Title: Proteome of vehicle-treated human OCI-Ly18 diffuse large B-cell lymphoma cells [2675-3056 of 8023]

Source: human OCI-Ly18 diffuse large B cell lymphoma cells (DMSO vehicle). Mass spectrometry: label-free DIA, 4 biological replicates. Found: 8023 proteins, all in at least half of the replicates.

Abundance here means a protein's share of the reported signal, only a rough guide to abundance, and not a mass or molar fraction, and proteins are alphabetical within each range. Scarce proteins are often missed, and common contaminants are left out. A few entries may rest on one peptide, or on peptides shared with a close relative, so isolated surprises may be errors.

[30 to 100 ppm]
- ADISSP
- ANKFY1
- ARFIP1
- ARID1A
- ARIH1
- ARMC1
- ATP6V0A2
- ATXN2
- BDH1
- BIRC6
- BPTF
- CARD19
- CCDC12
- CCNK
- CEP131
- CHD2
- CHMP7
- CHTF18
- CLPB
- CLPTM1
- CMAS
- CNNM3
- CNOT10
- COX5B
- CRBN
- CTDSPL2
- CTNNAL1
- CTSC
- CXXC1
- CYB5R1
- DERL1
- DNAAF10
- DPP9
- DRAP1
- DTNA
- DVL2
- DYM
- DYNLL2
- EARS2
- EED
- EIF4E2
- ELMO2
- ETS1
- EVI2B
- EXOSC9
- FBXW11
- FLI1
- GABPA
- GCA
- GNAI3
- GOSR1
- GPD1L
- GSDME
- GTF2A2
- GTF3C4
- GUF1
- HACD2
- HGH1
- HSP90AA4P
- IFIH1
- INTS1
- IQSEC1
- IRF2BP2
- ITPR2
- KIF23
- LARP4B
- LRRC40
- LTV1
- MAP1S
- MBD2
- MED18
- MED26
- MIA3
- MME
- MON2
- MRPL16
- MRPL49
- MRPL58
- MRPS23
- MSH5
- MTCH1
- MTF2
- MYD88
- NCSTN
- NDRG3
- NDUFS8
- NFATC2
- NOL9
- OTULIN
- PDXDC1
- PELO
- PFN2
- PHF8
- PLPBP
- POLR1G
- PPIL4
- PPM1B
- PRCP
- PRKAA1
- PRKAG1
- PTGES2
- PTGR1
- PYCARD
- RAB33B
- RACGAP1
- RAF1
- RBM38
- RBM42
- RCC1L
- RMC1
- RMDN1
- RNF114
- RNF123
- RNF213
- RTF1
- SAMHD1
- SAP130
- SCFD1
- SDCBP
- SDF2
- SEC23IP
- SH2D4A
- SKA1
- SLC25A22
- SLC35F6
- SLC38A1
- SPIN1
- STOM
- STT3B
- STXBP2
- TAOK3
- TFAP4
- TK1
- TNFAIP8
- TSC1
- TTC4
- TUBGCP4
- UNK
- VIRMA
- VLDLR
- VPS13C
- ZFP91
- ZFYVE16
- ZNF107
- ZNF608

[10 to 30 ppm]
- AAR2
- AASS
- ABCD3
- ACAP2
- ACSF3
- ADAM10
- AGPAT5
- AKAP1
- AKAP13
- ALDH3A2
- ALOX5
- AMPD2
- ANKZF1
- APIP
- APOE
- APOOL
- APP
- APPL1
- ARHGAP45
- ARL2BP
- ARMC6
- ASPSCR1
- ATOX1
- BAZ1A
- BCL7A
- BET1L
- BLM
- BST2
- C19orf53
- C2orf49
- CASC3
- CCDC137
- CCDC18
- CCDC50
- CCND3
- CCZ1B/CCZ1
- CD2AP
- CDC34
- CDK12
- CDK5RAP3
- CENPL
- CERS2
- CHEK1
- CIAO2A
- CKAP2
- CLPTM1L
- CNOT3
- COG2
- COPS8
- COX20
- COX6B1
- CPSF2
- CRNKL1
- CTSS
- CUTC
- CYP51A1
- DDX49
- DHRS4
- DHX29
- DHX33
- DNAJA3
- DNMBP
- DUS3L
- ELL
- ELP6
- ENDOD1
- ERAL1
- ERLIN1
- FDX1
- FGD3
- FGD4
- FHL1
- FNTA
- FOXK2
- FXR2
- GAK
- GBA1
- GDI1
- GEMIN4
- GIGYF2
- GLMN
- GMPPB
- GNG5
- GNPDA1
- GNS
- GOLGA2
- GPATCH1
- GPKOW
- GPT2
- GSK3A
- GTPBP1
- GUK1
- HGFAC
- HJURP
- HLA-DMB
- HMGCL
- HSD17B11
- HSDL1
- INCENP
- INTS7
- ITGB1
- KCTD12
- KHDC4
- KIF20A
- KLHL14
- LIG3
- LRRC57
- LUC7L3
- LYPLAL1
- MAML1
- MAPK14
- MAU2
- MDC1
- MEPCE
- MEX3C
- MGME1
- MID1IP1
- MIDEAS
- MIEN1
- MIS18BP1
- MOB3A
- MOGS
- MOV10
- MRI1
- MRPL2
- MRPL46
- MRPL57
- MRRF
- MSTO1
- MT-CO3
- MYEF2
- MYO6
- MYO9B
- NAGK
- NCF4
- NDC1
- NDUFA11
- NDUFA5
- NFS1
- NFXL1
- NGDN
- NMD3
- NOM1
- NRBP1
- NUDT11
- NUDT16L1
- NUDT3
- NUDT9
- ODF2
- OGFOD1
- OGFR
- ORC5
- ORC6
- OXA1L
- PAAF1
- PAPOLA
- PATZ1
- PAWR
- PCF11
- PCYOX1
- PGLS
- PI4KA
- PIP4K2B
- POLR1D
- POLR2D
- POLR2I
- PPP1R9B
- PRIM1
- PRIM2
- PRMT3
- PTMS
- RAB11B
- RASAL1
- RBBP5
- RBM33
- RCN1
- RELCH
- RETREG3
- RHOG
- RIOK1
- RIOX2
- RNF149
- ROCK2
- RP2
- RPUSD2
- RTF2
- SCML2
- SDF2L1
- SEC24D
- SEM1
- SETX
- SFT2D2
- SH3GL1
- SHOC2
- SKP2
- SMAD1
- SMAP2
- SMC5
- SPR
- STAM
- STAT2
- SUPV3L1
- TAP1
- TFIP11
- TIA1
- TMEM192
- TMEM38B
- TNFRSF10B
- TOMM20
- TOMM22
- TRAPPC11
- TRAPPC2L
- TRMT1L
- TSEN2
- TUT1
- UBA7
- UBE2G1
- UBE2G2
- UBE2R2
- UCK2
- UHRF2
- UNG
- UROD
- VARS2
- VAV1
- VPS26A
- VPS45
- VTI1A
- WDR46
- WDR48
- XPO4
- ZMYM4
- ZMYND8
- ZNF384
- ZNF512
- ZNF706
- ZWILCH